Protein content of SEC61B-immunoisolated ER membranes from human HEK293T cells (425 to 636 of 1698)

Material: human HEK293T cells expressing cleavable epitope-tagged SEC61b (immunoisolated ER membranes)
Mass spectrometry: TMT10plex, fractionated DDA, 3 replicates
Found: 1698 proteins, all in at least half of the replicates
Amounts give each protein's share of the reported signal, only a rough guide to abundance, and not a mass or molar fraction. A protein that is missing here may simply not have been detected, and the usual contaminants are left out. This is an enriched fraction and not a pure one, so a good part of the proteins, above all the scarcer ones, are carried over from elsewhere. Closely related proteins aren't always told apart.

| rank | gene name | protein name | amount (ppm) | known location |
| --- | --- | --- | --- | --- |
| 425 | ADAM10 | Disintegrin and metalloproteinase domain-containing protein 10 | 200 | cell membrane and Golgi |
| 426 | AP3D1 | AP-3 complex subunit delta-1 | 200 | cytoplasm and Golgi |
| 427 | MECP2 | Methyl-CpG-binding protein 2 | 200 | nucleus |
| 428 | ABHD3 | Phospholipase ABHD3 | 200 | membrane |
| 429 | MACO1 | Macoilin | 200 | nucleus and cell projection |
| 430 | SPCS3 | Signal peptidase complex subunit 3 | 200 | endoplasmic reticulum |
| 431 | USP33 | Ubiquitin carboxyl-terminal hydrolase 33 | 200 | cytoplasm and perinuclear region |
| 432 | APP | Amyloid-beta precursor protein | 200 | cell membrane and membrane |
| 433 | DNM2 | Dynamin-2 | 200 | cytoplasm and cytoskeleton |
| 434 | PREB | Guanine nucleotide-exchange factor SEC12 | 190 | endoplasmic reticulum and nucleus |
| 435 | GLE1 | mRNA export factor GLE1 | 190 | nucleus and cytoplasm |
| 436 | THOC5 | THO complex subunit 5 | 190 | nucleus and cytoplasm |
| 437 | PPT1 | Palmitoyl-protein thioesterase 1 | 190 | lysosome and secreted |
| 438 | TRAPPC8 | Trafficking protein particle complex subunit 8 | 190 | Golgi |
| 439 | COPB1 | Coatomer subunit beta | 190 | cytoplasm and Golgi |
| 440 | NCSTN | Nicastrin | 190 | membrane and cytoplasmic vesicle membrane |
| 441 | HEXA | Beta-hexosaminidase subunit alpha | 190 | lysosome |
| 442 | CAMLG | Guided entry of tail-anchored proteins factor CAMLG | 190 | endoplasmic reticulum |
| 443 | PEX14 | Peroxisomal membrane protein PEX14 | 190 | peroxisome |
| 444 | TOR1A | Torsin-1A | 190 | endoplasmic reticulum and nucleus |
| 445 | REEP4 | Receptor expression-enhancing protein 4 | 190 | endoplasmic reticulum |
| 446 | SMG1 | Serine/threonine-protein kinase SMG1 | 190 | nucleus and cytoplasm |
| 447 | EEF1E1 | Eukaryotic translation elongation factor 1 epsilon-1 | 180 | cytoplasm and cytosol |
| 448 | ACAA1 | 3-ketoacyl-CoA thiolase, peroxisomal | 180 | peroxisome |
| 449 | REEP6 | Receptor expression-enhancing protein 6 | 180 | endoplasmic reticulum and cytoplasmic vesicle |
| 450 | VPS13C | Intermembrane lipid transfer protein VPS13C | 180 | mitochondrion and lipid droplet |
| 451 | STXBP3 | Syntaxin-binding protein 3 | 180 | cytoplasm and cytosol |
| 452 | FOXRED2 | FAD-dependent oxidoreductase domain-containing protein 2 | 180 | endoplasmic reticulum |
| 453 | PTDSS1 | Phosphatidylserine synthase 1 | 180 | endoplasmic reticulum |
| 454 | PSMC5 | 26S proteasome regulatory subunit 8 | 180 | cytoplasm and nucleus |
| 455 | BMS1 | Ribosome biogenesis protein BMS1 homolog | 180 | nucleus and nucleolus |
| 456 | GUSB | Beta-glucuronidase | 180 | lysosome |
| 457 | RAB30 | Ras-related protein Rab-30 | 180 | membrane and Golgi |
| 458 | CCDC144CP | Putative coiled-coil domain-containing protein 144C | 180 |  |
| 459 | NUP155 | Nuclear pore complex protein Nup155 | 180 | nucleus and nuclear pore complex |
| 460 | FAR1 | Fatty acyl-CoA reductase 1 | 180 | peroxisome |
| 461 | CNPY2 | Protein canopy homolog 2 | 180 | endoplasmic reticulum |
| 462 | EIF4ENIF1 | Eukaryotic translation initiation factor 4E transporter | 180 | cytoplasm and p-body |
| 463 | GOLM1 | Golgi membrane protein 1 | 170 | Golgi |
| 464 | TMUB2 | Transmembrane and ubiquitin-like domain-containing protein 2 | 170 | membrane |
| 465 | COLGALT2 | Procollagen galactosyltransferase 2 | 170 | endoplasmic reticulum |
| 466 | LPCAT2 | Lysophosphatidylcholine acyltransferase 2 | 170 | endoplasmic reticulum and Golgi |
| 467 | NUP188 | Nucleoporin NUP188 | 170 | nucleus and nuclear pore complex |
| 468 | APOL2 | Apolipoprotein L2 | 170 | cytoplasm |
| 469 | UFSP2 | Ufm1-specific protease 2 | 170 | endoplasmic reticulum and cytoplasm |
| 470 | EIF2B1 | Translation initiation factor eIF2B subunit alpha | 170 | cytoplasm and cytosol |
| 471 | NID1 | Nidogen-1 | 170 | secreted and extracellular space |
| 472 | HARS2 | Histidine--tRNA ligase, mitochondrial | 170 | mitochondrion |
| 473 | KIDINS220 | Kinase D-interacting substrate of 220 kDa | 170 | membrane and late endosome |
| 474 | NCEH1 | Neutral cholesterol ester hydrolase 1 | 170 | cell membrane and microsome |
| 475 | TMUB1 | Transmembrane and ubiquitin-like domain-containing protein 1 | 170 | membrane and postsynaptic cell membrane |
| 476 | PEX1 | Peroxisomal ATPase PEX1 | 170 | cytoplasm and cytosol |
| 477 | SCARB2 | Lysosome membrane protein 2 | 170 | lysosome |
| 478 | ENDOD1 | Endonuclease domain-containing 1 protein | 170 | secreted |
| 479 | CRACR2A | EF-hand calcium-binding domain-containing protein 4B | 170 | cytoplasm and cytoskeleton |
| 480 | SQLE | Squalene monooxygenase | 170 | microsome membrane and endoplasmic reticulum |
| 481 | LAMA1 | Laminin subunit alpha-1 | 170 | secreted and extracellular space |
| 482 | UGGT2 | UDP-glucose:glycoprotein glucosyltransferase 2 | 170 | endoplasmic reticulum |
| 483 | PTDSS2 | Phosphatidylserine synthase 2 | 170 | endoplasmic reticulum |
| 484 | KDSR | 3-ketodihydrosphingosine reductase | 170 | endoplasmic reticulum |
| 485 | PEX16 | Peroxisomal membrane protein PEX16 | 160 | peroxisome |
| 486 | PECR | Peroxisomal trans-2-enoyl-CoA reductase | 160 | peroxisome |
| 487 | SUN1 | SUN domain-containing protein 1 | 160 | nucleus |
| 488 | CNOT1 | CCR4-NOT transcription complex subunit 1 | 160 | cytoplasm and p-body |
| 489 | CHORDC1 | Cysteine and histidine-rich domain-containing protein 1 | 160 |  |
| 490 | NUP153 | Nuclear pore complex protein Nup153 | 160 | nucleus and nuclear pore complex |
| 491 | LDAH | Lipid droplet-associated hydrolase | 160 | lipid droplet and endoplasmic reticulum |
| 492 | CNNM3 | Metal transporter CNNM3 | 160 | cell membrane |
| 493 | TMEM165 | Putative divalent cation/proton antiporter TMEM165 | 160 | Golgi |
| 494 | ANO10 | Anoctamin-10 | 160 | cell membrane |
| 495 | HSPA13 | Heat shock 70 kDa protein 13 | 160 | microsome and endoplasmic reticulum |
| 496 | ATP2B1 | Plasma membrane calcium-transporting ATPase 1 | 160 | cell membrane and basolateral cell membrane |
| 497 | ALG5 | Dolichyl-phosphate beta-glucosyltransferase | 160 | endoplasmic reticulum |
| 498 | TCTN3 | Tectonic-3 | 160 | membrane |
| 499 | DHRS7B | Dehydrogenase/reductase SDR family member 7B | 160 | endoplasmic reticulum |
| 500 | LGMN | Legumain | 160 | lysosome |
| 501 | SPDL1 | Protein Spindly | 160 | cytoplasm and cytoskeleton |
| 502 | TTF1 | Transcription termination factor 1 | 160 | nucleus and nucleolus |
| 503 | ALG6 | Dolichyl pyrophosphate Man9GlcNAc2 alpha-1,3-glucosyltransferase | 160 | endoplasmic reticulum |
| 504 | SUGP1 | SURP and G-patch domain-containing protein 1 | 150 | nucleus |
| 505 | MBOAT7 | Membrane-bound acylglycerophosphatidylinositol O-acyltransferase MBOAT7 | 150 | endoplasmic reticulum |
| 506 | RAB39B | Ras-related protein Rab-39B | 150 | cell membrane and cytoplasmic vesicle membrane |
| 507 | PLXNA1 | Plexin-A1 | 150 | cell membrane |
| 508 | ABHD12 | Lysophosphatidylserine lipase ABHD12 | 150 | endoplasmic reticulum |
| 509 | TBCD | Tubulin-specific chaperone D | 150 | cell junction and tight junction |
| 510 | LMAN2L | VIP36-like protein | 150 | endoplasmic reticulum and Golgi |
| 511 | TMEM9 | Proton-transporting V-type ATPase complex assembly regulator TMEM9 | 150 | lysosome and late endosome membrane |
| 512 | LEMD3 | Inner nuclear membrane protein Man1 | 150 | nucleus |
| 513 | STBD1 | Starch-binding domain-containing protein 1 | 150 | preautophagosomal structure membrane and endoplasmic reticulum |
| 514 | RDH14 | Retinol dehydrogenase 14 | 150 |  |
| 515 | DOCK6 | Dedicator of cytokinesis protein 6 | 150 | cytoplasm and perinuclear region |
| 516 | STX4 | Syntaxin-4 | 150 | cell membrane and cell projection |
| 517 | LRCH4 | Leucine-rich repeat and calponin homology domain-containing protein 4 | 150 | cell membrane |
| 518 | POFUT1 | GDP-fucose protein O-fucosyltransferase 1 | 150 | endoplasmic reticulum |
| 519 | SNX15 | Sorting nexin-15 | 150 | cytoplasm and membrane |
| 520 | HACL1 | 2-hydroxyacyl-CoA lyase 1 | 150 | peroxisome |
| 521 | AAAS | Aladin | 150 | nucleus and nuclear pore complex |
| 522 | MYO1F | Unconventional myosin-If | 150 |  |
| 523 | MRPL3 | Large ribosomal subunit protein uL3m | 150 | mitochondrion |
| 524 | PSMD6 | 26S proteasome non-ATPase regulatory subunit 6 | 150 |  |
| 525 | DERL1 | Derlin-1 | 140 | endoplasmic reticulum |
| 526 | TMEM38B | Trimeric intracellular cation channel type B | 140 | endoplasmic reticulum |
| 527 | ZCCHC7 | Zinc finger CCHC domain-containing protein 7 | 140 | nucleus and nucleolus |
| 528 | ACOX1 | Peroxisomal acyl-coenzyme A oxidase 1 | 140 | peroxisome |
| 529 | YIF1A | Protein YIF1A | 140 | endoplasmic reticulum and Golgi |
| 530 | ERMP1 | Endoplasmic reticulum metallopeptidase 1 | 140 | endoplasmic reticulum |
| 531 | MICAL3 | [F-actin]-monooxygenase MICAL3 | 140 | cytoplasm and cell cortex |
| 532 | SDF4 | 45 kDa calcium-binding protein | 140 | Golgi and cytoplasm |
| 533 | ACO1 | Cytoplasmic aconitate hydratase | 140 | cytoplasm and cytosol |
| 534 | PXDN | Peroxidasin homolog | 140 | secreted and extracellular space |
| 535 | GNS | N-acetylglucosamine-6-sulfatase | 140 | lysosome |
| 536 | P3H2 | Prolyl 3-hydroxylase 2 | 140 | endoplasmic reticulum and sarcoplasmic reticulum |
| 537 | DCBLD2 | Discoidin, CUB and LCCL domain-containing protein 2 | 140 | membrane |
| 538 | GNPAT | Dihydroxyacetone phosphate acyltransferase | 140 | peroxisome |
| 539 | ARHGEF1 | Rho guanine nucleotide exchange factor 1 | 130 | cytoplasm and membrane |
| 540 | GON4L | GON-4-like protein | 130 | nucleus |
| 541 | KIFAP3 | Kinesin-associated protein 3 | 130 |  |
| 542 | CDK5RAP2 | CDK5 regulatory subunit-associated protein 2 | 130 | cytoplasm and cytoskeleton |
| 543 | CCDC167 | Coiled-coil domain-containing protein 167 | 130 | membrane |
| 544 | BCS1L | Mitochondrial chaperone BCS1 | 130 | mitochondrion |
| 545 | SLC39A14 | Metal cation symporter ZIP14 | 130 | cell membrane and apical cell membrane |
| 546 | RAB9A | Ras-related protein Rab-9A | 130 | cell membrane and endoplasmic reticulum |
| 547 | CLSPN | Claspin | 130 | nucleus |
| 548 | GALNT1 | Polypeptide N-acetylgalactosaminyltransferase 1 | 130 | Golgi and secreted |
| 549 | NUDT19 | Acyl-coenzyme A diphosphatase NUDT19 | 130 | peroxisome |
| 550 | QSOX2 | Sulfhydryl oxidase 2 | 130 | membrane and secreted |
| 551 | REEP2 | Receptor expression-enhancing protein 2 | 130 | membrane |
| 552 | MGAT2 | Alpha-1,6-mannosyl-glycoprotein 2-beta-N-acetylglucosaminyltransferase | 130 | Golgi |
| 553 | BAZ1A | Bromodomain adjacent to zinc finger domain protein 1A | 130 | nucleus |
| 554 | TMEM41B | Transmembrane protein 41B | 130 | endoplasmic reticulum and endomembrane system |
| 555 | AGPAT4 | 1-acyl-sn-glycerol-3-phosphate acyltransferase delta | 130 | endoplasmic reticulum |
| 556 | CCDC138 | Coiled-coil domain-containing protein 138 | 130 |  |
| 557 | SYVN1 | E3 ubiquitin-protein ligase synoviolin | 120 | endoplasmic reticulum |
| 558 | IDH3A | Isocitrate dehydrogenase [NAD] subunit alpha, mitochondrial | 120 | mitochondrion |
| 559 | CUL1 | Cullin-1 | 120 |  |
| 560 | MMGT1 | ER membrane protein complex subunit 5 | 120 | endoplasmic reticulum and Golgi |
| 561 | MGAT1 | Alpha-1,3-mannosyl-glycoprotein 2-beta-N-acetylglucosaminyltransferase | 120 | Golgi and cytoplasm |
| 562 | TEX2 | Testis-expressed protein 2 | 120 | endoplasmic reticulum and nucleus |
| 563 | PTRH2 | Peptidyl-tRNA hydrolase 2, mitochondrial | 120 | mitochondrion |
| 564 | TSEN54 | tRNA-splicing endonuclease subunit Sen54 | 120 | nucleus and nucleolus |
| 565 | NDFIP2 | NEDD4 family-interacting protein 2 | 120 | endosome membrane and Golgi |
| 566 | PLD3 | 5'-3' exonuclease PLD3 | 120 | endoplasmic reticulum and lysosome |
| 567 | SLC12A9 | Solute carrier family 12 member 9 | 120 | cell membrane and lysosome |
| 568 | POLR1A | DNA-directed RNA polymerase I subunit RPA1 | 120 | nucleus and nucleolus |
| 569 | BAIAP2 | BAR/IMD domain-containing adapter protein 2 | 120 | cytoplasm and membrane |
| 570 | CC2D1B | Coiled-coil and C2 domain-containing protein 1B | 120 | nucleus |
| 571 | BRD3 | Bromodomain-containing protein 3 | 120 | nucleus and chromosome |
| 572 | SLC12A6 | Solute carrier family 12 member 6 | 120 | cell membrane and basolateral cell membrane |
| 573 | ACSL4 | Long-chain-fatty-acid--CoA ligase 4 | 120 | mitochondrion and peroxisome |
| 574 | P3H3 | Prolyl 3-hydroxylase 3 | 120 | endoplasmic reticulum |
| 575 | CYBA | Cytochrome b-245 light chain | 120 | cell membrane |
| 576 | ZHX1 | Zinc fingers and homeoboxes protein 1 | 120 | nucleus |
| 577 | BLTP2 | Bridge-like lipid transfer protein family member 2 | 120 | cell membrane and endoplasmic reticulum |
| 578 | EXOSC2 | Exosome complex component RRP4 | 120 | cytoplasm and nucleus |
| 579 | PKMYT1 | Membrane-associated tyrosine- and threonine-specific cdc2-inhibitory kinase | 120 | endoplasmic reticulum and Golgi |
| 580 | NRAS | GTPase NRas | 120 | cell membrane and Golgi |
| 581 | DHRS4 | Dehydrogenase/reductase SDR family member 4 | 120 | peroxisome and nucleus |
| 582 | DLG5 | Disks large homolog 5 | 120 | cell junction and cell membrane |
| 583 | GBA1 | Lysosomal acid glucosylceramidase | 120 | lysosome |
| 584 | FAT1 | Protocadherin Fat 1 | 120 | cell membrane and nucleus |
| 585 | UBE2T | Ubiquitin-conjugating enzyme E2 T | 120 | nucleus |
| 586 | ATP6V0A2 | V-type proton ATPase 116 kDa subunit a 2 | 120 | cell membrane and endosome membrane |
| 587 | TM9SF3 | Transmembrane 9 superfamily member 3 | 110 | membrane |
| 588 | ALMS1 | Centrosome-associated protein ALMS1 | 110 | cytoplasm and cytoskeleton |
| 589 | CELSR1 | Cadherin EGF LAG seven-pass G-type receptor 1 | 110 | cell membrane |
| 590 | DBF4 | Protein DBF4 homolog A | 110 | nucleus |
| 591 | HRAS | GTPase HRas | 110 | cell membrane and Golgi |
| 592 | TAPT1 | Transmembrane anterior posterior transformation protein 1 homolog | 110 | cytoplasm and cytoskeleton |
| 593 | ZFYVE27 | Protrudin | 110 | recycling endosome membrane and endoplasmic reticulum |
| 594 | PLBD2 | Putative phospholipase B-like 2 | 110 | lysosome |
| 595 | BRI3BP | BRI3-binding protein | 110 | mitochondrion |
| 596 | SGPP1 | Sphingosine-1-phosphate phosphatase 1 | 110 | endoplasmic reticulum and cell membrane |
| 597 | SLC39A10 | Zinc transporter ZIP10 | 110 | cell membrane and apical cell membrane |
| 598 | GDE1 | Glycerophosphodiester phosphodiesterase 1 | 110 | cell membrane and cytoplasmic vesicle membrane |
| 599 | CTTNBP2NL | CTTNBP2 N-terminal-like protein | 110 | cell projection and lamellipodium |
| 600 | CYP20A1 | Cytochrome P450 20A1 | 110 | membrane |
| 601 | HMGCR | 3-hydroxy-3-methylglutaryl-coenzyme A reductase | 110 | endoplasmic reticulum and peroxisome |
| 602 | TNKS1BP1 | 182 kDa tankyrase-1-binding protein | 110 | nucleus and cytoplasm |
| 603 | NEPRO | Nucleolus and neural progenitor protein | 110 | nucleus and nucleolus |
| 604 | PCDH7 | Protocadherin-7 | 110 | cell membrane |
| 605 | TMEM201 | Transmembrane protein 201 | 110 | nucleus and cytoplasm |
| 606 | ENTPD5 | Nucleoside diphosphate phosphatase ENTPD5 | 110 | endoplasmic reticulum and secreted |
| 607 | PTPN23 | Tyrosine-protein phosphatase non-receptor type 23 | 110 | nucleus and cytoplasm |
| 608 | RBM10 | RNA-binding protein 10 | 110 | nucleus |
| 609 | GNA11 | Guanine nucleotide-binding protein subunit alpha-11 | 110 | cell membrane and cytoplasm |
| 610 | TARDBP | TAR DNA-binding protein 43 | 110 | nucleus and cytoplasm |
| 611 | OXCT1 | Succinyl-CoA:3-ketoacid coenzyme A transferase 1, mitochondrial | 110 | mitochondrion |
| 612 | EFHD2 | EF-hand domain-containing protein D2 | 110 | membrane raft |
| 613 | PRAF2 | PRA1 family protein 2 | 110 | endosome membrane |
| 614 | KIF21A | Kinesin-like protein KIF21A | 110 | cytoplasm and cytoskeleton |
| 615 | TOR3A | Torsin-3A | 110 | cytoplasm and endoplasmic reticulum |
| 616 | CEP55 | Centrosomal protein of 55 kDa | 110 | cytoplasm and cytoskeleton |
| 617 | RNF5 | E3 ubiquitin-protein ligase RNF5 | 110 | cell membrane and mitochondrion |
| 618 | AIMP2 | Aminoacyl tRNA synthase complex-interacting multifunctional protein 2 | 110 | cytoplasm and cytosol |
| 619 | PTGFRN | Prostaglandin F2 receptor negative regulator | 110 | endoplasmic reticulum and Golgi |
| 620 | B4GAT1 | Beta-1,4-glucuronyltransferase 1 | 100 | Golgi |
| 621 | UBE2L3 | Ubiquitin-conjugating enzyme E2 L3 | 100 | nucleus and cytoplasm |
| 622 | ARPC3 | Actin-related protein 2/3 complex subunit 3 | 100 | cytoplasm and cytoskeleton |
| 623 | RINT1 | RAD50-interacting protein 1 | 100 | cytoplasm and endoplasmic reticulum |
| 624 | TAP1 | Antigen peptide transporter 1 | 100 | endoplasmic reticulum |
| 625 | CUX1 | Homeobox protein cut-like 1 | 100 | nucleus |
| 626 | CYCS | Cytochrome c | 100 | mitochondrion |
| 627 | LNPEP | Leucyl-cystinyl aminopeptidase | 100 | cell membrane and secreted |
| 628 | DNM1 | Dynamin-1 | 100 | cell membrane and membrane |
| 629 | KRAS | GTPase KRas | 100 | cell membrane and endomembrane system |
| 630 | TMED3 | Transmembrane emp24 domain-containing protein 3 | 100 | endoplasmic reticulum and Golgi |
| 631 | SAR1B | Small COPII coat GTPase SAR1B | 100 | endoplasmic reticulum and Golgi |
| 632 | LMF2 | Lipase maturation factor 2 | 100 | endoplasmic reticulum |
| 633 | MOSPD1 | Motile sperm domain-containing protein 1 | 100 | endoplasmic reticulum and Golgi |
| 634 | EIF6 | Eukaryotic translation initiation factor 6 | 99 | cytoplasm and nucleus |
| 635 | HLA-A | HLA class I histocompatibility antigen, A alpha chain | 99 | cell membrane and endoplasmic reticulum |
| 636 | RAB12 | Ras-related protein Rab-12 | 98 | recycling endosome membrane and lysosome |